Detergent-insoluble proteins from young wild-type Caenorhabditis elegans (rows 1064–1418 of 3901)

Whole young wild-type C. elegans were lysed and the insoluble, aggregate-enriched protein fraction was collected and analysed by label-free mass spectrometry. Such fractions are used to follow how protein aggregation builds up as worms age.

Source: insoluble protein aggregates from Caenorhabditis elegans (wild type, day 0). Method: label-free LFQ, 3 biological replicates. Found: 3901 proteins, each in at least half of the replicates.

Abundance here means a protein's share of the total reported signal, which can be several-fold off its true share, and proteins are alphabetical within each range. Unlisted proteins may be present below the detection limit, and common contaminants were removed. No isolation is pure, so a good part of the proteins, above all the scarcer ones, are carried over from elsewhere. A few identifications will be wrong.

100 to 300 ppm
  aagr-2 P-type domain-containing protein
  acdh-11 Acyl-CoA dehydrogenase family member 11
  aly-3 Chromatin target of PRMT1 protein C-terminal domain-containing protein
  anc-1 Nuclear anchorage protein 1
  argn-1 Arginase
  asp-4 Aspartic protease 4
  atic-1 Bifunctional purine biosynthesis protein ATIC
  C43E11.9 60S ribosome subunit biogenesis protein NIP7 homolog
  C53H9.2 Large subunit GTPase 1 homolog
  cap-1 F-actin-capping protein subunit alpha
  CELE_F10D11.6 BPI1 domain-containing protein
  CELE_ZK829.7 Enoyl reductase (ER) domain-containing protein
  cnp-2 Calcineurin-interacting protein 2
  csq-1 Calsequestrin
  dao-3 C-1-tetrahydrofolate synthase, cytoplasmic
  ddo-2 D-aspartate oxidase 2
  djr-1.1 Glutathione-independent glyoxalase DJR-1.1
  dlat-2 2-oxoacid dehydrogenase acyltransferase catalytic domain-containing protein
  dylt-1 DYnein Light chain (Tctex type)
  etc-1 E3 ubiquitin-protein ligase etc-1
  faxc-1 GST N-terminal domain-containing protein
  fkb-2 Peptidyl-prolyl cis-trans isomerase
  gbf-1 Golgi-specific brefeldin A-resistance guanine nucleotide exchange factor 1 homolog
  got-2.1 Aspartate aminotransferase
  gss-1 Glutathione synthetase
  ivns-1 BTB domain-containing protein
  let-418 Protein let-418
  lys-1 Lysozyme-like protein 1
  mig-6 Papilin
  myo-5 MYOsin heavy chain structural genes
  npp-15 Nuclear pore complex protein 15
  npp-20 Protein SEC13 homolog
  nxf-1 Nuclear RNA export factor 1
  pgl-3 Guanyl-specific ribonuclease pgl-3
  phy-2 Prolyl 4-hydroxylase subunit alpha-2
  prdx-6 Thioredoxin domain-containing protein
  puf-5 Pumilio domain-containing protein 5
  qdpr-1 Dihydropteridine reductase
  sfxn-1.5 Sideroflexin
  smc-3 Structural maintenance of chromosomes protein 3
  sqrd-1 Sulfide:quinone oxidoreductase, mitochondrial
  stt-3 Dolichyl-diphosphooligosaccharide--protein glycosyltransferase subunit stt-3
  tfg-1 Protein tfg-1
  tomm-22 Mitochondrial import receptor subunit TOM22 homolog
  ttr-14 Transthyretin-like family protein
  txl-1 Thioredoxin-like protein
  ubc-13 Ubiquitin-conjugating enzyme E2 13
  W03F9.1 Zinc finger protein ZPR1 homolog
  wago-1 Argonaute protein wago-1
  ZK632.4 Probable mannose-6-phosphate isomerase

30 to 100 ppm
  abtm-1 Iron-sulfur clusters transporter ABCB7, mitochondrial
  AC3.5 Aminopeptidase-like protein AC3.5
  acl-1 Putative 1-acyl-sn-glycerol-3-phosphate acyltransferase acl-1
  acl-14 Phospholipid/glycerol acyltransferase domain-containing protein
  act-3/act-1 Actin-3
  akt-1 Serine/threonine-protein kinase akt-1
  alg-2 Protein argonaute
  algn-2 Alpha-1,3/1,6-mannosyltransferase ALG2
  alh-10 Aldehyde dehydrogenase domain-containing protein
  aly-2 Chromatin target of PRMT1 protein C-terminal domain-containing protein
  arl-8 ADP-ribosylation factor-like protein 8B
  arx-3 Actin-related protein 2/3 complex subunit
  arx-6 Probable actin-related protein 2/3 complex subunit 4
  asp-2 Peptidase A1 domain-containing protein
  asp-5 Peptidase A1 domain-containing protein
  B0464.6 Uncharacterized protein B0464.6
  baf-1 Barrier-to-autointegration factor 1
  ben-1 Tubulin beta chain
  bre-1 GDP-mannose 4,6 dehydratase 1
  C02F5.3 Uncharacterized GTP-binding protein C02F5.3
  C11D2.4 Queuosine 5'-phosphate N-glycosylase/hydrolase
  C14H10.3 Pyridoxal-dependent decarboxylase domain-containing protein 1
  C17C3.1 Palmitoyl-CoA hydrolase
  C27H6.8 MYG1 protein C27H6.8
  C29F5.1 START domain-containing protein
  C29F7.2 CHK kinase-like domain-containing protein
  C37C3.2 Eukaryotic translation initiation factor 5
  cas-1 Adenylyl cyclase-associated protein
  cash-1 Striatin N-terminal domain-containing protein
  catp-8 Probable manganese-transporting ATPase catp-8
  cdr-2 CaDmium Responsive
  cdr-6 CaDmium Responsive
  CELE_D2030.2 ATP-dependent Clp protease ATP-binding subunit clpX-like, mitochondrial
  CELE_D2092.4 Thioredoxin domain-containing protein
  CELE_F08F3.4 L-threonine 3-dehydrogenase, mitochondrial
  CELE_F17C8.9 Aspartate dehydrogenase domain-containing protein
  CELE_F20D1.3 Protein Skeletor
  CELE_F20G2.2 DeHydrogenases, Short chain
  CELE_F25G6.9 Signal recognition particle 14 kDa protein
  CELE_F29B9.11 Cytochrome c oxidase polypeptide VIIc
  CELE_F33H2.2 Protein FAM91A1
  CELE_F38A1.8 SRP54-type proteins GTP-binding domain-containing protein
  CELE_F38B6.4 Trifunctional purine biosynthetic protein adenosine-3
  CELE_F40A3.6 Uncharacterized protein
  CELE_F42C5.9 PH domain-containing protein
  CELE_F45E12.5 Large ribosomal subunit protein uL14m
  CELE_F45H10.2 Cytochrome b-c1 complex subunit 8
  CELE_F46C5.9 WD_REPEATS_REGION domain-containing protein
  CELE_F54C9.9 Protein KRI1 homolog
  CELE_F58B4.5 CHK kinase-like domain-containing protein
  CELE_F59B1.2 Secreted protein
  CELE_R09H10.5 EGF-like domain-containing protein
  CELE_T06E6.1 WD repeat-containing protein 74
  CELE_T14B4.1 tRNA/rRNA methyltransferase SpoU type domain-containing protein
  CELE_T14G8.3 Hypoxia up-regulated protein 1
  CELE_T16G1.9 EIF3k
  CELE_T22B7.7 HotDog ACOT-type domain-containing protein
  CELE_T24H7.9 GyrI-like small molecule binding domain-containing protein
  CELE_T25B9.1 Aminotransferase class I/classII large domain-containing protein
  CELE_W03F8.4 EKC/KEOPS complex subunit TPRKB
  CELE_Y116A8C.27 ATP synthase mitochondrial F1 complex assembly factor 2
  CELE_Y38E10A.24 Complex I-B12
  CELE_Y48G10A.1 S-formylglutathione hydrolase
  CELE_Y53F4B.18 Amidase domain-containing protein
  CELE_Y54E10A.6 B3/B4 tRNA-binding domain-containing protein
  CELE_Y71G12B.10 hydroxymethylglutaryl-CoA lyase
  CELE_Y82E9BR.18 Nuclear export mediator factor NEMF
  CELE_ZC373.2 Secreted protein
  CELE_ZK1010.2 DUF155 domain-containing protein
  CELE_ZK813.3 FIP (Fungus-Induced Protein) Related
  cerk-1 Ceramide kinase 1
  cey-1 CSD domain-containing protein
  cey-3 CSD domain-containing protein
  cgp-1 GTP-binding protein cgp-1
  chd-3 Chromodomain-helicase-DNA-binding protein 3 homolog
  cht-1 Probable endochitinase
  clik-2 Calponin-like protein clik-2
  cls-2 Protein CLASP-2
  cnx-1 Calnexin
  col-119 Nematode cuticle collagen N-terminal domain-containing protein
  col-122 Nematode cuticle collagen N-terminal domain-containing protein
  col-140 Nematode cuticle collagen N-terminal domain-containing protein
  col-63 Nematode cuticle collagen N-terminal domain-containing protein
  col-80 Putative cuticle collagen 80
  cpr-6 Cathepsin B-like cysteine proteinase 6
  cps-6 Endonuclease G, mitochondrial
  cpz-1 Cathepsin Z-1
  csn-4 COP9 signalosome complex subunit 4
  cul-3 Cullin-3
  cup-2 Derlin-1
  cyn-4 Peptidyl-prolyl cis-trans isomerase 4
  cysl-3 Cysteine synthase 3
  daf-31 N-alpha-acetyltransferase daf-31
  dap-3 Small ribosomal subunit protein mS29
  dcap-1 mRNA-decapping enzyme 1
  dcr-1 Endoribonuclease dcr-1
  dct-16 DAF-16/FOXO Controlled, germline Tumor affecting
  dct-18 DAF-16/FOXO Controlled, germline Tumor affecting
  ddl-3 TPR_REGION domain-containing protein
  ddx-23 Probable ATP-dependent RNA helicase DDX23
  ddx-27 RNA helicase
  del-6 Amiloride-sensitive sodium channel
  dhod-1 Dihydroorotate dehydrogenase (quinone), mitochondrial
  dhrs-4 Dehydrogenase/reductase SDR family member 4
  dhs-13 DeHydrogenases, Short chain
  dhs-14 DeHydrogenases, Short chain
  dis-3 Probable exosome complex exonuclease RRP44
  dnj-11 DnaJ homolog subfamily C member 2
  dpf-4 Peptidase S9 prolyl oligopeptidase catalytic domain-containing protein
  dpm-1 Dolichol-phosphate mannosyltransferase subunit 1
  drh-3 Helicase ATP-binding domain-containing protein
  dsc-4 Microsomal triglyceride transfer protein homolog
  dut-1 dUTP diphosphatase
  dyci-1 WD_REPEATS_REGION domain-containing protein
  ech-2 Enoyl-CoA hydratase domain-containing protein 3, mitochondrial
  edc-3 DFDF domain-containing protein
  eef-1B.1 Probable elongation factor 1-beta/1-delta 1
  egl-30 Guanine nucleotide-binding protein subunit alpha
  eif-2bepsilon Translation initiation factor eIF2B subunit epsilon
  ekl-6 RTP1_C1 domain-containing protein
  elo-1 Long chain fatty acid elongase 1
  elpc-1 Elongator complex protein 1
  emb-5 Suppressor of Ty 6 homolog
  eppl-1 Ethanolamine-phosphate phospho-lyase homolog 1
  erl-1 Erlin
  erp-44.2 Endoplasmic reticulum resident protein 44.2
  F07F6.4 Uncharacterized protein F07F6.4
  F52B11.2 Probable phosphomannomutase
  F52C9.3 Uncharacterized protein F52C9.3
  F54A3.5 MICOS complex subunit Mic10
  F54D1.6 Uncharacterized protein F54D1.6
  far-1 Fatty-acid and retinol-binding protein 1
  fat-1 Omega-3 fatty acid desaturase fat-1
  fgt-1 Facilitated glucose transporter protein 1
  fkb-5 Peptidyl-prolyl cis-trans isomerase
  folt-2 Folate-like transporter 2
  gip-1 Gamma-tubulin complex component
  glrx-10 Glutaredoxin-1
  glrx-5 Glutaredoxin-related protein 5, mitochondrial
  glt-1 Excitatory amino acid transporter
  gly-8 Probable N-acetylgalactosaminyltransferase 8
  grwd-1 Glutamate-rich WD repeat-containing protein 1
  gst-26 glutathione transferase
  gst-42 Probable maleylacetoacetate isomerase
  gstk-1 Glutathione S-transferase kappa 1
  guk-1 guanylate kinase
  haao-1 3-hydroxyanthranilate 3,4-dioxygenase
  haf-3 ABC transmembrane type-1 domain-containing protein
  hda-1 Histone deacetylase 1
  hint-1 Histidine triad nucleotide-binding protein 1
  hmg-4 FACT complex subunit SSRP1-A
  hpo-18 ATP synthase subunit epsilon, mitochondrial
  hum-1 Unconventional myosin-Ie
  hum-8 Myosin motor domain-containing protein
  I2HA90 Major sperm protein
  ife-2 Eukaryotic translation initiation factor 4E-2
  imb-2 Importin N-terminal domain-containing protein
  imp-2 Intramembrane protease 2
  isw-1 Chromatin-remodeling complex ATPase chain isw-1
  K05C4.2 Protein jagunal homolog
  K12H4.3 Ribosome biogenesis protein BRX1 homolog
  K12H4.5 Uncharacterized protein K12H4.5
  K12H4.7 Putative serine protease K12H4.7
  kcc-1 K+/Cl-Cotransporter
  kin-1 cAMP-dependent protein kinase catalytic subunit
  klc-1 Kinesin light chain
  kle-2 Condensin-2 complex subunit kle-2
  klp-7 Kinesin-like protein
  larp-1 La-related protein 1
  let-363 Target of rapamycin homolog
  lim-8 PDZ domain-containing protein
  lmp-1 LAMP family protein lmp-1
  lpd-5 NADH dehydrogenase [ubiquinone] iron-sulfur protein 4, mitochondrial
  lyst-1 BEACH domain-containing protein
  maph-1.2 Microtubule-associated protein futsch
  mboa-6 Lysophospholipid acyltransferase 5
  mca-2 Calcium-transporting ATPase
  mct-2 Major facilitator superfamily (MFS) profile domain-containing protein
  mev-1 Succinate dehydrogenase cytochrome b560 subunit, mitochondrial
  mog-2 Probable U2 small nuclear ribonucleoprotein A'
  moma-1 MICOS complex subunit MIC27
  mop-25.2 MO25-like protein 2
  mppa-1 Mitochondrial-processing peptidase subunit alpha
  mpst-1 Putative thiosulfate sulfurtransferase mpst-1
  mrp-5 Multidrug resistance-associated protein 5
  mrpl-1 39S ribosomal protein L1, mitochondrial
  mrpl-24 Large ribosomal subunit protein uL24m
  mrpl-28 Large ribosomal subunit protein bL28m
  mrpl-34 Large ribosomal subunit protein mL43
  mrpl-38 Large ribosomal subunit protein mL38
  mrpl-39 Mitochondrial Ribosomal Protein, Large
  mrpl-4 Large ribosomal subunit protein uL4m
  mrpl-49 Large ribosomal subunit protein mL49
  mrpl-9 Large ribosomal subunit protein bL9m
  mrps-15 Small ribosomal subunit protein uS15m
  mrps-18b 28S ribosomal protein S18-2, mitochondrial
  mrps-6 Small ribosomal subunit protein bS6m
  nath-10 RNA cytidine acetyltransferase
  ncx-1 Calx-beta domain-containing protein
  ncx-2 Calx-beta domain-containing protein
  ndua-7 NADH dehydrogenase [ubiquinone] 1 alpha subcomplex subunit 7
  ndub-2 Probable NADH dehydrogenase [ubiquinone] 1 beta subcomplex subunit 2, mitochondrial
  nol-6 Nucleolar protein 6
  npl-4.1/npl-4.2 Nuclear protein localization protein 4 homolog 1
  nprt-1 Nicotinate phosphoribosyltransferase
  nrfl-1 Na(+)/H(+) exchange regulatory cofactor-like protein nrfl-1
  O61217 Purine nucleoside phosphorylase
  pat-3 Integrin beta pat-3
  pat-6 Paralyzed arrest at two-fold protein 6
  pezo-1 Piezo-type mechanosensitive ion channel component 1
  pfas-1 Probable phosphoribosylformylglycinamidine synthase
  pfn-2 Profilin-2
  pid-3 Protein pid-3
  ppw-2 Piwi-like protein
  prg-1 Piwi-like protein
  prp-6 Pre-mRNA-processing factor 6
  prpf-4 Serine/threonine-protein kinase PRP4 homolog
  pud-4 Up-regulated in Daf-2 domain-containing protein
  puf-11 PUM-HD domain-containing protein
  Q9N4A5 Hexokinase
  Q9U3I7 Uridine kinase
  R102.4 Uncharacterized protein R102.4
  rab-10 Ras-related protein Rab-10
  rab-6.2 Ras-related protein rab-6.2
  rab-8 Rab8
  ragc-1 Ras-related GTP-binding protein C
  ran-2 Ran GTPase-activating protein 2
  ran-3 Regulator of chromosome condensation
  ran-4 Probable nuclear transport factor 2
  rbm-3.2 RRM domain-containing protein
  rfc-3 Replication factor C subunit 3
  rhr-1 Ammonium transporter AmtB-like domain-containing protein
  rpia-1 Probable-ribose 5-phosphate isomerase
  rpoa-1 DNA-directed RNA polymerase
  rrp-1 Ribosomal RNA processing protein 1 homolog
  rrsr-1 Ribosome biogenesis regulatory protein homolog
  rskn-2 Putative ribosomal protein S6 kinase alpha-2
  rsp-8 RRM domain-containing protein
  rsu-1 Ras suppressor protein 1
  sago-1 Piwi-like protein
  sax-7 Neuroglian
  scc-3 Cohesin subunit scc-3
  scpl-4 Mitochondrial import inner membrane translocase subunit TIM50
  sds-22 Protein phosphatase 1 regulatory subunit SDS22 homolog
  sec-11 Signal peptidase complex catalytic subunit SEC11
  sec-16A.1 Protein transport protein sec-16A.1
  sec-22 Vesicle-trafficking protein SEC22b
  sec-24.2 Yeast SEC homolog
  sec-61.b Protein transport protein Sec61 subunit beta
  sel-1 S5 DRBM domain-containing protein
  sel-2 Putative neurobeachin homolog
  set-27 protein-histidine N-methyltransferase
  sfxn-5 Sideroflexin-5
  skih-2 Helicase SKI2W
  skpo-3 peroxidase
  smg-2 Regulator of nonsense transcripts 1
  snf-3 Sodium- and chloride-dependent betaine transporter
  snr-1 Small nuclear ribonucleoprotein Sm D3
  spl-3 sphinganine-1-phosphate aldolase
  spt-5 Transcription elongation factor SPT5
  sptl-3 Serine palmitoyltransferase 3
  srdh-1 L-serine deaminase
  srp-7 Serine or cysteine protease inhibitor
  stl-1 Stomatin-like protein stl-1
  sur-6 Serine/threonine-protein phosphatase 2A regulatory subunit sur-6
  syf-3 Pre-mRNA-splicing factor Syf1/CRNKL1-like C-terminal HAT-repeats domain-containing protein
  T03F6.3 Glucosamine-6-phosphate deaminase
  tbc-2 PH domain-containing protein
  tcc-1 Ribosome-binding protein 1
  tdo-2 Tryptophan 2,3-dioxygenase
  teg-4 Splicing factor 3B subunit 3
  tofu-6 Embryonic developmental protein tofu-6
  tsfm-1 Elongation factor Ts, mitochondrial
  tspo-1 TspO/MBR family protein
  ttx-7 Inositol monophosphatase ttx-7
  tufm-2 protein-synthesizing GTPase
  txdc-12.1 Thioredoxin domain-containing protein
  ubc-20 UBC core domain-containing protein
  ufd-2 Ubiquitin conjugation factor E4 ufd-2
  ufd-3 Ubiquitin fusion degradation protein 3 homolog
  ufm-1 Ubiquitin-fold modifier 1
  ugt-46 Putative UDP-glucuronosyltransferase ugt-46
  unc-132 NadR/Ttd14 AAA domain-containing protein
  unc-43 Calcium/calmodulin-dependent protein kinase type II
  unc-68 Ryanodine receptor
  vars-1 valine--tRNA ligase
  vha-1 V-type proton ATPase 16 kDa proteolipid subunit c 1
  vha-20 Vacuolar H ATPase
  vps-35 Vacuolar protein sorting-associated protein 35
  wdr-12 Ribosome biogenesis protein WDR12 homolog
  wdr-4 tRNA (guanine-N(7)-)-methyltransferase non-catalytic subunit
  xrn-1 5-3 exoribonuclease 1
  Y39B6A.33 Ribosome biogenesis protein NOP53
  Y43F8C.13 Nucleoside hydrolase
  Y45G12B.3 L-2-hydroxyglutarate dehydrogenase, mitochondrial
  Y51H4A.7 Probable urocanate hydratase
  Y53F4B.39 Beta-lactamase-like protein 2 homolog
  Y54F10AM.8 Putative phospholipase B-like 3
  Y57G11C.3 Putative 6-phosphogluconolactonase
  Y92H12BR.3 Uncharacterized protein Y92H12BR.3
  ythc-2 Probable ATP-dependent RNA helicase spindle-E
  zig-11 Ig-like domain-containing protein
  ZK512.7 Uncharacterized protein ZK512.7
  ZK550.6 Probable phytanoyl-CoA dioxygenase
  zwl-1 Protein zwilch homolog